**FKBP2 – peptidylprolyl isomerase in Felis catus [A0ABI8ANC4]**

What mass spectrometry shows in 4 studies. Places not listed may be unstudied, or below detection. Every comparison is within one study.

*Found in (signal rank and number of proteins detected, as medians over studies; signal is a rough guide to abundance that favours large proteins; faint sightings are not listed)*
oocytes	#210 of 3200 (1 study)
skeletal muscle	#580 of 2100 (1 study)
brain	#820 of 1300 (1 study)
renal medulla	#1200 of 2400 (1 study)
renal cortex	#1300 of 2600 (1 study)